Homo sapiens IL4I1 (L-amino-acid oxidase)

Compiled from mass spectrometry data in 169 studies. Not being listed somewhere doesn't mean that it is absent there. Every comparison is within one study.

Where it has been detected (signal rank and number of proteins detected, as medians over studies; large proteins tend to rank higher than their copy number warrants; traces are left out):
- monocyte-derived mature dendritic cells  #260 of 3900 (1 study)
- pleura  #320 of 5500 (1 study)
- mature monocyte-derived dendritic cells  #260 of 3800 (1 study)
- macrophages  #270 of 3600 (2 studies, 150 to 380)
- monocyte-derived mature dendritic cells (Homo sapiens with Human alphaherpesvirus 1)  #290 of 3900 (1 study)
- mature monocyte-derived dendritic cells (Homo sapiens with human herpesvirus 2)  #300 of 3800 (1 study)
- mature monocyte-derived dendritic cells (Homo sapiens with human herpesvirus 1)  #300 of 3800 (1 study)
- monocyte-derived mature dendritic cells (Homo sapiens with Human alphaherpesvirus 2)  #310 of 3900 (1 study)
- intervertebral disc (Homo sapiens with Mycobacterium tuberculosis)  #270 of 1400 (1 study)
- monocytes (Homo sapiens with Zika virus)  #440 of 2800 (1 study)
- low-grade serous ovarian carcinoma cell lines  #620 of 5500 (1 study)
- iPSC-derived microglia  #580 of 4800 (4 studies, 240 to 2500)
- circulating osteoprogenitor cells  #460 of 2900 (1 study)
- SD-1 cells  #650 of 5700 (1 study)
- monocyte-derived macrophages  #660 of 5000 (8 studies, middle half 370 to 1800)
- skin tumor  #850 of 6500 (1 study)
- Burkitt lymphoma tumor  #760 of 4900 (1 study)
- sperm  #580 of 2600 (9 studies, middle half 240 to 630)
- arterial media  #320 of 670 (1 study)
- microglia  #1200 of 7200 (1 study)
- intervertebral disc  #530 of 1400 (1 study)
- induced regulatory T cells  #880 of 3500 (1 study)
- NB4 cells  #930 of 3800 (1 study)
- MOLM-13 cells  #1200 of 5800 (1 study)
- T2 cells  #1100 of 4700 (1 study)
- tumor-associated macrophages  #1200 of 4700 (2 studies, 660 to 1700)
- carotid atherosclerotic plaque  #1200 of 4400 (1 study)
- ovarian tumor  #1500 of 7300 (3 studies, 1300 to 1500)
- lymphoblastoid cells  #1100 of 3600 (2 studies, 550 to 1600)
- iPSC-derived macrophages  #1200 of 4500 (4 studies, 460 to 1800)
- SeAx cells  #1200 of 3500 (1 study)
- OSU-CLL cells  #570 of 840 (1 study)
- intestine  #1000 of 2600 (1 study)
- memory T cells  #1600 of 5500 (1 study)
- podocytes  #1100 of 2700 (2 studies, 990 to 1200)
- THP-1 cells (Homo sapiens with Mycobacterium marinum)  #1300 of 3100 (1 study)
- ovarian carcinoma  #1500 of 4400 (1 study)
- pancreatic tumor  #1600 of 5100 (4 studies, 1600 to 2000)
- lung tumor  #1800 of 5700 (4 studies, 1600 to 1900)
- breast tumor  #1300 of 2900 (3 studies, 580 to 1700)
- THP-1 macrophages  #1700 of 5200 (6 studies, 970 to 3000)
- bronchoalveolar lavage fluid  #1600 of 4600 (1 study)
- breast  #1900 of 5900 (1 study)
- melanoma  #1900 of 6100 (2 studies, 1500 to 2400)
- liver metastasis  #2200 of 7000 (1 study)
- tumor  #2100 of 6200 (1 study)
- THP-1 cells  #1600 of 3900 (5 studies, 980 to 2600)
- JJN-3 cells  #2400 of 8400 (1 study)
- tonsil  #1900 of 5000 (1 study)
- CD4+ CAR-T cells  #1900 of 5100 (1 study)
- oral squamous cell carcinoma  #1900 of 4600 (1 study)
- RC-K8 cells  #2500 of 7800 (1 study)
- lung  #2800 of 8800 (3 studies, 720 to 3100)
- sonicate fluid  #1600 of 2700 (1 study)
- bile duct  #2100 of 4600 (1 study)
- pancreatic stroma  #2300 of 5300 (1 study)
- MV4-11 cells  #2700 of 6700 (5 studies, 1000 to 4700)
- rectal cancer  #2200 of 4000 (1 study)
- umbilical vein endothelial cells  #2800 of 6500 (1 study)
- head and neck squamous cell carcinoma tumor  #3400 of 9200 (1 study)
- melanoma tumor  #1800 of 2700 (1 study)
- T cells  #2300 of 4200 (4 studies, 1400 to 2800)
- activated CD4+ T cells  #2100 of 3400 (1 study)
- kidney tubular epithelial cells  #3600 of 9200 (1 study)
- SK-HEP-1 cells  #2300 of 3600 (1 study)
- lentoid bodies  #3500 of 8700 (1 study)
- THP-1 macrophages (Homo sapiens with Vaccinia virus)  #3200 of 7200 (1 study)
- kidney  #2600 of 4400 (2 studies, 1400 to 3800)
- liver  #2500 of 4000 (3 studies, 1600 to 3000)
- SU.86.86 cells  #3500 of 7900 (1 study)
- skin-derived mast cells  #2500 of 4100 (1 study)
- metastatic pancreatic ductal adenocarcinoma tumor  #3300 of 7000 (1 study)
- nasal mucosa  #2500 of 4000 (1 study)
- colon  #2800 of 4800 (3 studies, 1000 to 3300)
- ileum  #2500 of 3500 (1 study)
- colorectal tumor  #3300 of 6100 (3 studies, 1500 to 4100)
- CD4+ T cells  #3800 of 7700 (2 studies, 3600 to 3900)
- colon mucosa  #3100 of 4900 (1 study)
- CD4+CCR6+ T cells  #3300 of 5000 (1 study)
- peripheral blood mononuclear cells  #3800 of 6500 (2 studies, 3700 to 4000)
- blood outgrowth endothelial cells  #4700 of 8300 (1 study)
- glioblastoma  #4700 of 8300 (2 studies, 2700 to 6800)
- lymphoma cell lines  #5000 of 9100 (1 study)
- MM.1S cells  #4800 of 8300 (1 study)
- exocrine pancreas parenchyma  #4100 of 5900 (1 study)
- endothelial colony forming cells  #5000 of 8300 (1 study)
- LP-1 cells  #5100 of 8100 (1 study)
- renal proximal tubular epithelial cells  #5000 of 7500 (1 study)
- renal proximal tubular epithelial cells (Homo sapiens with BK polyomavirus)  #5100 of 7500 (1 study)

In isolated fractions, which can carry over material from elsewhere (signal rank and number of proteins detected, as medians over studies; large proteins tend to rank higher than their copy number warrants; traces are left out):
- U937-derived macrophages, culture medium  #49 of 180 (1 study)
- EBV B lymphoblastoid cells, cell surface  #400 of 2700 (1 study)
- MOLM-13 cells, mitochondria  #590 of 2100 (1 study)

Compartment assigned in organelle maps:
- nucleosol (UniProt gives secreted and lysosome)  HCC827 cells

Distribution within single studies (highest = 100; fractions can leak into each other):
- EBV B lymphoblastoid cells cell surface 100, RS4;11 cells cell surface 1
- SD-1 cells 100, MOLM-13 cells 47, MV4-11 cells 13, MM1 cells 2, down to THP-1 cells 1
- CCRF-SB cells 100, COG-LL-356h cells 91, COG-LL-402h cells 25, LC4-1 cells 22, down to Jurkat cells 3

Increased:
- ITM2B knockdown vs control [migrasomes purified from human 786-O renal carcinoma cells]: 1.8× (n=3)
- nsp15 K290A EndoU mutant vs wild-type SARS-CoV-2 (72 h) [human stem cell-derived lung alveolar type II epithelial cells]: quantified only in K290A 72h (n=3)
- EBV infection (2 days) vs uninfected [primary B cells isolated from human peripheral blood and cultured]: 1.3× (n=3)
- EBV infection (4 days) vs uninfected [primary B cells isolated from human peripheral blood and cultured]: 1.5× (n=3)
- EBV infection (7 days) vs uninfected [primary B cells isolated from human peripheral blood and cultured]: 2.6× (n=3)
- EBV infection (14 days) vs uninfected [primary B cells isolated from human peripheral blood and cultured]: 4.4× (n=3)
- EBV infection (28 days) vs uninfected [primary B cells isolated from human peripheral blood and cultured]: 6.7× (n=3)
- triple-negative breast tumor vs matched adjacent non-tumor tissue [surgically resected breast tissue from patients with triple-negative breast cancer]: 2.9× (n=9)
- ancestral SARS-CoV-2 (3 days) vs UV-inactivated ancestral virus [human Calu-3 lung adenocarcinoma cells]: 1.7× (n=3)
- ancestral SARS-CoV-2 (3 days) vs not infected [human Calu-3 lung adenocarcinoma cells]: 1.6× (n=3)
- ancestral SARS-CoV-2 (7 days) vs UV-inactivated ancestral virus [human Calu-3 lung adenocarcinoma cells]: 1.5× (n=3)
- ancestral SARS-CoV-2 (7 days) vs not infected [human Calu-3 lung adenocarcinoma cells]: 1.6× (n=3)
- alpha variant SARS-CoV-2 (7 days) vs not infected [human Calu-3 lung adenocarcinoma cells]: 1.5× (n=3)
- hESC-macrophage engraftment vs no macrophages, day 3 [engineered cardiac microtissues from human embryonic stem cell-derived cardiomyocytes and fibroblasts]: quantified only in Macrophage day 3 (n=7)
- 12 h after BCR stimulation vs before stimulation [primary chronic lymphocytic leukemia B cells from peripheral blood of patients, cultured ex vivo]: 2.5× (n=6)
- 24 h after BCR stimulation vs before stimulation [primary chronic lymphocytic leukemia B cells from peripheral blood of patients, cultured ex vivo]: 25× (n=6)
- 48 h after BCR stimulation vs before stimulation [primary chronic lymphocytic leukemia B cells from peripheral blood of patients, cultured ex vivo]: 230× (n=6)
- 96 h after BCR stimulation vs before stimulation [primary chronic lymphocytic leukemia B cells from peripheral blood of patients, cultured ex vivo]: 390× (n=6)
- primary colorectal cancer tumour vs normal colon tissue [formalin-fixed paraffin-embedded tissue from colorectal cancer patients]: 2.9× (n=16)
- LIN28B siRNA vs non-targeting control siRNA [human Daoy medulloblastoma cells]: 1.9× (n=3)
- 14 days on 2D polystyrene vs day 0 [CD34-positive hematopoietic stem cells from mobilized peripheral blood of healthy donors, expanded in vitro]: 2.5× (n=4)
- TNFα and IL-1β stimulation (7 days) vs unstimulated [small extracellular vesicles from the supernatant of human iPSC-derived astrocytes]: quantified only in TNFα+IL-1β D7 (n=5)
- IFNγ plus LPS (48 h) vs untreated [macrophages differentiated from human induced pluripotent stem cells]: 4.1× (n=3)
- IFNγ plus LPS vs IL-4 (48 h) [macrophages differentiated from human induced pluripotent stem cells]: 3.2× (n=3)
- lymphocyte-rich hepatocellular carcinoma vs adjacent normal tissue [formalin-fixed paraffin-embedded liver tissue from patients with hepatocellular carcinoma]: 4.9× (n=13)
- autoimmune hepatitis vs metabolic dysfunction-associated steatotic liver disease [liver tissue of adults]: 1.7× (n=15)
- lung tumor vs normal tumor-adjacent tissue [lung tissue of non-small cell lung cancer patients]: 3× (n=25)
- pomalidomide (24 h) vs DMSO [human MM.1S multiple myeloma cells]: 1.3× (n=2)
- YKL-06-102 (24 h) vs DMSO [human MM.1S multiple myeloma cells]: 1.5× (n=2)
- E14 (1 µM, 18 h) vs DMSO [human MM.1S multiple myeloma cells]: 1.6× (n=4)
- wild-type COX4I1 cDNA vs empty vector [mitochondria isolated from COX4I1-knockout human MOLM-13 leukemia cells]: 1.8× (n=3)
- pancreatoblastoma vs normal [formalin-fixed paraffin-embedded pancreas tissue from people]: 3× (n=9)
- pancreatic ductal adenocarcinoma vs normal [formalin-fixed paraffin-embedded pancreas tissue from people]: 4.7× (n=9)
- 3D culture vs 2D culture [human SK-HEP-1 hepatocellular carcinoma cells]: 2.2× (n=4)
- chronic vs acute stimulation at day 6 [in vitro stimulated primary human T cells]: 2.8× (n=3)
- chronic vs acute stimulation at day 8 [in vitro stimulated primary human T cells]: 5.5× (n=3)
- LPS (100 ng/ml, 8 h) vs unstimulated [PMA-differentiated human THP-1 cells expressing dCas9-KRAB (CRISPRi)]: 1.6× (n=6)
- 40 nM bis-HTE-dd-cGAMP for 18 h vs untreated [human THP-1 monocytic cells]: 11× (n=4)
- heat-inactivated MVA (12 h) vs mock-infected (12 h) [PMA-differentiated human THP-1 macrophages]: 2.1× (n=2)
- LPS + IFNγ (48 h) vs PBS control [PMA-differentiated human THP-1 macrophages]: 12× (n=4)
- PMA-differentiated M0 macrophages vs undifferentiated THP-1 monocytes [PMA-differentiated human THP-1 macrophages vs human THP-1 cells]: 14× (n=3)
- M2-like polarization (IL-4 + IL-13) vs M0 macrophages [PMA-differentiated human THP-1 macrophages]: 1.5× (n=3)
- prostratin vs untreated [human U1 promonocytic cells latently infected with HIV-1]: 3.7× (n=3)
- DON plus prostratin vs untreated [human U1 promonocytic cells latently infected with HIV-1]: 1.5× (n=3)

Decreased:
- colorectal cancer tumor vs adjacent normal tissue [colon tissue from colorectal cancer patients]: 1.8× (n=45)
- rosiglitazone vs solvent control [adipocytes differentiated in culture from stromal vascular fraction cells of human subcutaneous adipose tissue]: 3.4× (n=7)
- RNF19B activation vs non-targeting control, both after CTL019 CAR-T cells [human JeKo-1 mantle cell lymphoma cells with CRISPR activation]: 2.8× (n=3)
- hepatocellular carcinoma vs intrahepatic cholangiocarcinoma on normal liver [fresh-frozen tumour tissue from patients with liver or bile duct cancers]: 9.9× (n=6)
- TGF-β1 vs untreated [conditioned medium of human LX-2 hepatic stellate cell line]: 2.1× (n=4)
- M2a vs M1 polarization, both in 2D culture [human macrophages cultured on type I collagen]: 2.8× (n=2)
- M2a vs M1 polarization, both in 3D collagen gel [human macrophages cultured on type I collagen]: 3.3× (n=2)
- stimulation (anti-CD3/CD28, IL-12, IL-18, 18 h) vs IL-2 only [IL-2 expanded human MAIT cells isolated from blood and cultured]: 2.3× (n=4)
- M2c (M-CSF, then IL-10) vs M1 (GM-CSF, then LPS and IFN-γ) [primary human monocyte-derived macrophages differentiated in vitro from blood CD14+ monocytes]: 3× (n=4)
- CAF-induced MDSC vs immature dendritic cells [monocyte-derived myeloid cells from healthy human blood donors]: 5.3× (n=3)
- leiomyosarcoma vs undifferentiated pleomorphic sarcoma [formalin-fixed paraffin-embedded soft tissue sarcoma tumours from patients]: 2.2× (n=10)
- synovial sarcoma vs undifferentiated pleomorphic sarcoma [formalin-fixed paraffin-embedded soft tissue sarcoma tumours from patients]: 1.8× (n=8)
- periprosthetic joint infection vs non-infectious arthroplasty failure [sonicate fluid from arthroplasty components removed at revision surgery from people]: 2.3× (n=24)
- oscillatory shear stress vs static [human umbilical vein endothelial cells (HUVEC) cultured under flow or static conditions]: 2.1× (n=4)

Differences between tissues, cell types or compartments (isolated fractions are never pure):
- immune-enriched vs tumor-enriched cellular neighborhood [archival FFPE triple-negative breast cancer tissue, laser-microdissected cellular neighborhoods]: 32× higher (n=4)
- MAIT cells vs non-MAIT CD3+ T cells [FACS-sorted T cell populations from peripheral blood of healthy adult volunteers]: 66× higher (n=3)
- membrane/organelle fraction vs cytosol, resting cells [Homo sapiens CD4+ T cells]: 2.7× higher (n=3)
- RS4;11 B-ALL cells vs EBV B lymphoblastoid cells [Homo sapiens cell surface]: 68× lower (n=3)